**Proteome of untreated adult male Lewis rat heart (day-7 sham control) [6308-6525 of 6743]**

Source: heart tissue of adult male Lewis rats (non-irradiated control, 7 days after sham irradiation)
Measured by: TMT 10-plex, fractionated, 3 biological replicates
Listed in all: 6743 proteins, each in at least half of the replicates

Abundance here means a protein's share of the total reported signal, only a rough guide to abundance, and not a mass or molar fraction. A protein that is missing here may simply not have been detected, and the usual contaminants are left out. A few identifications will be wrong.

| gene | name | abundance (ppm) |
| --- | --- | --- |
| Taf5 | TAF5 RNA polymerase II, TATA box binding protein (TBP)-associated factor (Predicted) | 3.5 |
| Actr3b | ARP3 actin-related protein 3 homolog B | 3.5 |
| Tec | Tyrosine-protein kinase | 3.5 |
| Mid1ip1 | MID1 interacting G12-like protein | 3.5 |
| Ssu72 | RNA polymerase II subunit A C-terminal domain phosphatase SSU72 | 3.5 |
| Cnot11 | CCR4-NOT transcription complex subunit 11 | 3.5 |
| Stard3nl | STARD3 N-terminal like, isoform CRA_a | 3.5 |
| Rai1 | Retinoic acid-induced 1 | 3.5 |
| Ppip5k1 | Inositol hexakisphosphate and diphosphoinositol-pentakisphosphate kinase 1 | 3.5 |
| Pten | Phosphatidylinositol 3,4,5-trisphosphate 3-phosphatase and dual-specificity protein phosphatase PTEN | 3.5 |
| Limk2 | LIM domain kinase 2 | 3.5 |
| Ggps1 | Geranylgeranyl pyrophosphate synthase | 3.5 |
| Cyld | Ubiquitin carboxyl-terminal hydrolase CYLD | 3.5 |
| Nr2f2 | COUP transcription factor 2 | 3.5 |
| Heatr5b | HEAT repeat-containing 5B | 3.4 |
| Med23 | Mediator of RNA polymerase II transcription subunit 23 | 3.4 |
| Tmem192 | Transmembrane protein 192 | 3.4 |
| Braf | B-Raf proto-oncogene, serine/threonine kinase | 3.4 |
| Sarm1 | NAD(+) hydrolase SARM1 | 3.4 |
| Mcrip1 | Mapk-regulated corepressor-interacting protein 1 | 3.4 |
| She | Src homology 2 domain-containing E | 3.4 |
| Fam169a | Family with sequence similarity 169, member A | 3.4 |
| Rnf121 | Ring finger protein 121 | 3.4 |
| Gria1 | Glutamate receptor 1 | 3.4 |
| Helz2 | Helicase with zinc finger 2 | 3.4 |
| Sin3b | RCG38713, isoform CRA_b | 3.4 |
| Prkdc | Protein kinase, DNA-activated, catalytic polypeptide | 3.4 |
| Itgb4 | Integrin beta | 3.4 |
| Slc49a4 | Solute carrier family 49 member 4 | 3.4 |
| Mthfs | 5-formyltetrahydrofolate cyclo-ligase | 3.4 |
| RT1-Ba | Activated B cell RT1Bl alpha chain | 3.4 |
| Btd | Biotinidase | 3.4 |
| Camkk2 | Calcium/calmodulin-dependent protein kinase kinase 2 | 3.4 |
| Gtf2h3 | General transcription factor IIH subunit 3 | 3.4 |
| Zfand1 | Zinc finger AN1-type-containing 1 | 3.4 |
| Cxcl12 | C-X-C motif chemokine ligand 12 | 3.4 |
| Laptm4a | Lysosomal-associated transmembrane protein 4A | 3.4 |
| Smg6 | SMG6 nonsense mediated mRNA decay factor | 3.3 |
| Secisbp2 | SECIS binding protein 2, isoform CRA_a | 3.3 |
| Rftn2 | Raftlin family member 2 | 3.3 |
| Tmem19 | Transmembrane protein 19 | 3.3 |
| Plvap | Plasmalemma vesicle-associated protein | 3.3 |
| Tjap1 | Tight junction-associated protein 1 | 3.3 |
| Tpst2 | Protein-tyrosine sulfotransferase 2 | 3.3 |
| Rab43 | Ras-related protein Rab-43 | 3.3 |
| Nudt15 | Nudix (Nucleoside diphosphate linked moiety X)-type motif 15 (Predicted) | 3.3 |
| Pgk2 | Phosphoglycerate kinase | 3.3 |
| Cdh19 | Cadherin 19 | 3.3 |
| Hic1 | HIC ZBTB transcriptional repressor 1 | 3.3 |
| M0R9U2 | Uncharacterized protein | 3.3 |
| Borcs7 | BLOC-1-related complex subunit 7 | 3.3 |
| Ptpn13 | Protein tyrosine phosphatase, non-receptor type 13 | 3.3 |
| Cenpb | Centromere protein B | 3.2 |
| Ddr2 | Discoidin domain receptor tyrosine kinase 2 | 3.2 |
| Relb | RELB proto-oncogene, NF-kB subunit | 3.2 |
| Yipf6 | Protein YIPF6 | 3.2 |
| Psph | Phosphoserine phosphatase | 3.2 |
| Ubac2 | Phosphoglycerate dehydrogenase like 1 | 3.2 |
| Sos2 | SOS Ras/Rho guanine nucleotide exchange factor 2 | 3.2 |
| Pdcd2 | Programmed cell death protein 2 | 3.2 |
| Slco2b1 | Solute carrier organic anion transporter family member 2B1 | 3.2 |
| ENSRNOG00000065283 | Ig-like domain-containing protein | 3.2 |
| Mrvi1 | MRV integration site 1 homolog (Mouse) (Predicted), isoform CRA_b | 3.2 |
| Keap1 | Kelch-like ECH-associated protein 1 | 3.2 |
| Gdpd5 | Glycerophosphodiester phosphodiesterase domain-containing 5 | 3.2 |
| Mmp14 | Matrix metalloproteinase-14 | 3.2 |
| Pcdh19 | Protocadherin 19 | 3.2 |
| Slc5a7 | High affinity choline transporter 1 | 3.2 |
| Acbd4 | Acyl-CoA-binding domain-containing protein 4 | 3.2 |
| Clstn1 | Calsyntenin-1 | 3.2 |
| Pmm1 | Phosphomannomutase | 3.2 |
| Dgkd | Diacylglycerol kinase | 3.2 |
| Tmc6 | Transmembrane channel-like protein | 3.2 |
| Gemin8 | Gem (nuclear organelle)-associated protein 8 | 3.2 |
| Gtf3c5 | General transcription factor IIIC subunit 5 | 3.2 |
| Adck2 | AarF domain containing kinase 2 (Predicted) | 3.2 |
| Tbc1d1 | TBC1 domain family member 1 | 3.2 |
| Pms1 | PMS1 postmeiotic segregation increased 1 (S. cerevisiae) | 3.2 |
| Ifnar2 | Interferon alpha and beta receptor subunit 2 | 3.2 |
| Cblb | E3 ubiquitin-protein ligase CBL-B | 3.1 |
| Pcdhb19 | Protocadherin beta 19 | 3.1 |
| Gp1ba | Glycoprotein Ib platelet alpha subunit | 3.1 |
| Ppp1r11 | E3 ubiquitin-protein ligase PPP1R11 | 3.1 |
| Cep350 | Centrosomal protein 350 | 3.1 |
| Hopx | Homeodomain-only protein | 3.1 |
| Dapk2 | Death-associated protein kinase 2 | 3.1 |
| Fnbp4 | Formin-binding protein 4 | 3.1 |
| Pus10 | Pseudouridylate synthase 10 | 3.1 |
| Srbd1 | S1 RNA-binding domain 1 | 3.1 |
| Rnf139 | Rnf139 protein | 3.1 |
| Samd1 | Sterile alpha motif domain-containing 1 | 3.1 |
| Cic | Capicua transcriptional repressor | 3 |
| Cwc27 | Spliceosome-associated protein CWC27 homolog | 3 |
| Fstl1 | Follistatin-related protein 1 | 3 |
| Znrf2 | Zinc and ring finger 2 | 3 |
| Mterf1 | Mitochondrial transcription termination factor 1 | 3 |
| Dhx37 | DEAH-box helicase 37 | 3 |
| Cd44 | CD44 antigen | 3 |
| Rxrb | Rxrb protein | 3 |
| Ppp1r37 | Protein phosphatase 1 regulatory subunit 37 | 3 |
| Cdc123 | Translation initiation factor eIF2 assembly protein | 3 |
| Smad3 | Mothers against decapentaplegic homolog 3 | 3 |
| Tubgcp5 | Gamma-tubulin complex component | 3 |
| Abhd5 | Abhd5 protein | 3 |
| Rcbtb2 | RCC1 and BTB domain-containing protein 2 | 3 |
| Rhbdd1 | Rhomboid-related protein 4 | 3 |
| Gpatch11 | G patch domain-containing 11 | 3 |
| Mtcl1 | Microtubule crosslinking factor 1 | 3 |
| Npl | N-acetylneuraminate lyase | 3 |
| Qrich1 | Glutamine-rich 1 | 3 |
| B3galnt2 | Hexosyltransferase | 2.9 |
| Crtc1 | CREB-regulated transcription coactivator 1 | 2.9 |
| Esrrg | Estrogen-related receptor gamma | 2.9 |
| Fbp2 | Fructose-1,6-bisphosphatase isozyme 2 | 2.9 |
| Snrpf | Small nuclear ribonucleoprotein F | 2.9 |
| Mau2 | MAU2 sister chromatid cohesion factor | 2.9 |
| Aplnr | Apelin receptor | 2.9 |
| Tanc2 | Tetratricopeptide repeat, ankyrin repeat and coiled-coil-containing 2 | 2.9 |
| Aadat | Kynurenine/alpha-aminoadipate aminotransferase, mitochondrial | 2.9 |
| F1LZY6 | Uncharacterized protein | 2.9 |
| Ccn1 | CCN family member 1 | 2.9 |
| Gnaz | Guanine nucleotide-binding protein G(z) subunit alpha | 2.9 |
| Ddx20 | DEAD-box helicase 20 | 2.9 |
| Trim26 | Tripartite motif-containing protein 26 | 2.9 |
| B4galt7 | Beta-1,4-galactosyltransferase 7 | 2.9 |
| Pik3ap1 | Pik3ap1 protein | 2.9 |
| Vhl | von Hippel-Lindau disease tumor suppressor | 2.9 |
| Arid2 | AT-rich interaction domain 2 | 2.9 |
| Ttc28 | Tetratricopeptide repeat domain 28 | 2.9 |
| Fastkd3 | FAST kinase domain-containing protein 3, mitochondrial | 2.8 |
| Baz2a | Bromodomain adjacent to zinc finger domain, 2A | 2.8 |
| Ttc9 | Tetratricopeptide repeat domain 9 | 2.8 |
| Tmem68 | Transmembrane protein 68 | 2.8 |
| Dimt1 | rRNA adenine N(6)-methyltransferase | 2.8 |
| Rbm33 | RNA-binding motif protein 33 | 2.8 |
| Atg10 | Autophagy-related 10 | 2.8 |
| Fyb1 | FYN-binding protein 1 | 2.8 |
| Slc25a38 | Mitochondrial glycine transporter | 2.8 |
| Edem3 | alpha-1,2-Mannosidase | 2.8 |
| Tspan15 | Tetraspanin | 2.8 |
| Ybey | Similar to RIKEN cDNA A130042E20 | 2.8 |
| Q5M888 | UPF0415 protein C7orf25 homolog | 2.8 |
| Tfeb | Transcription factor EB | 2.8 |
| Exosc3 | Exosome component 3 | 2.8 |
| Tagln3 | Transgelin-3 | 2.8 |
| Smndc1 | Survival of motor neuron-related-splicing factor 30 | 2.7 |
| Coil | Coilin | 2.7 |
| Atxn3 | Ataxin-3 | 2.7 |
| Tgfbr2 | TGF-beta receptor type-2 | 2.7 |
| Abca1 | ATP-binding cassette subfamily A member 1 | 2.7 |
| Heph | Hephaestin | 2.7 |
| Vamp4 | Vesicle-associated membrane protein 4 | 2.7 |
| Rhd | Blood group Rh(D) polypeptide | 2.7 |
| Patj | InaD-like protein | 2.7 |
| Ppil3 | Peptidyl-prolyl cis-trans isomerase-like 3 | 2.7 |
| Wfdc1 | WAP four-disulfide core domain protein 1 | 2.7 |
| Aox1 | Aldehyde oxidase 1 | 2.6 |
| Xpr1 | Xenotropic and polytropic retrovirus receptor 1 | 2.6 |
| Tnks | Poly [ADP-ribose] polymerase | 2.6 |
| Gab2 | GRB2-associated-binding protein 2 | 2.6 |
| Fntb | Protein farnesyltransferase subunit beta | 2.6 |
| Hpgds | Hematopoietic prostaglandin D synthase | 2.6 |
| Zng1 | Zinc-regulated GTPase metalloprotein activator 1 | 2.6 |
| O35355 | Guanine nucleotide-binding protein subunit gamma | 2.6 |
| Pomp | Proteasome maturation protein | 2.6 |
| Khdc4 | KH domain-containing 4, pre-mRNA-splicing factor | 2.6 |
| Ldlrap1 | Low density lipoprotein receptor adapter protein 1 | 2.6 |
| Tlr3 | Toll-like receptor 3 | 2.6 |
| Whrn | Whirlin | 2.6 |
| Syf2 | Pre-mRNA-splicing factor SYF2 | 2.5 |
| Rap2a |  | 2.5 |
| Borcs8 | BLOC-1-related complex subunit 8 | 2.5 |
| Slc12a6 | RCG27287, isoform CRA_a | 2.5 |
| Mthfsd | Methenyltetrahydrofolate synthase domain-containing protein | 2.5 |
| Nav1 | Neuron navigator 1 | 2.5 |
| Csnk1e | Casein kinase 1 epsilon | 2.5 |
| F1M4R1 | Uncharacterized protein | 2.5 |
| Wdr53 | Similar to WD repeat domain 53 (Predicted), isoform CRA_a | 2.5 |
| Ciz1 | CDKN1A interacting zinc finger protein 1 (Predicted), isoform CRA_a | 2.5 |
| Sms | Spermine synthase | 2.5 |
| Kank4 | KN motif and ankyrin repeat domains 4 | 2.5 |
| Large1 | LARGE xylosyl- and glucuronyltransferase 1 | 2.5 |
| Zbtb38 | Zinc finger and BTB domain-containing protein 38 | 2.5 |
| Kbtbd2 | Kelch repeat and BTB (POZ) domain containing 2 (Predicted), isoform CRA_a | 2.4 |
| F8a1 | 40-kDa huntingtin-associated protein | 2.4 |
| Hsbp1 | Heat shock factor-binding protein 1 | 2.4 |
| Wiz | Widely-interspaced zinc finger motifs | 2.4 |
| Fmo5 | Flavin-containing monooxygenase 5 | 2.4 |
| Mon1b | MON1 homolog B, secretory-trafficking-associated | 2.4 |
| Ctla2a | Cytotoxic T lymphocyte-associated protein 2 alpha | 2.4 |
| Exosc5 | Exosc5 protein | 2.4 |
| Mtg2 | Mitochondrial ribosome-associated GTPase 2 | 2.4 |
| Igsf1 | Immunoglobulin superfamily member 1 | 2.4 |
| Zfp106 | Zinc finger protein 106 | 2.4 |
| Hipk3 | Homeodomain-interacting protein kinase 3 | 2.4 |
| Fcgr1a | Fc fragment of IgG receptor Ia | 2.4 |
| Mov10 | Mov10 RISC complex RNA helicase | 2.4 |
| Med9 | Mediator of RNA polymerase II transcription subunit 9 | 2.4 |
| Nrf1 | Nrf1 protein | 2.4 |
| Sept6 | RCG53214, isoform CRA_d | 2.4 |
| Nefh | Neurofilament heavy polypeptide | 2.4 |
| Ext1 | Exostosin glycosyltransferase 1 | 2.4 |
| Wdr24 | GATOR2 complex protein WDR24 | 2.4 |
| Bet1 | BET1 homolog | 2.3 |
| Nat14 | N-acetyltransferase 14 | 2.3 |
| Gxylt1 | Glt8d3 protein | 2.3 |
| Nob1 | RNA-binding protein NOB1 | 2.3 |
| Rad52 | RAD52 homolog, DNA repair protein | 2.3 |
| Mst1 | Macrophage stimulating 1 (Hepatocyte growth factor-like) | 2.3 |
| C1qtnf7 | C1q and TNF-related 7 | 2.3 |
| Cyp1b1 | Cytochrome P450 1B1 | 2.3 |
| Fbxw17 | F-box and WD-40 domain protein 17 | 2.3 |
| Ankrd44 | Ankyrin repeat domain 44 | 2.3 |
| Fbxl18 | F-box and leucine-rich repeat protein 18 | 2.3 |
| Casc3 | Protein CASC3 | 2.3 |
| Selenoi | Selenoprotein I | 2.3 |
| Nek6 | Serine/threonine-protein kinase Nek6 | 2.3 |
| Fgf12 | Fibroblast growth factor 12 | 2.3 |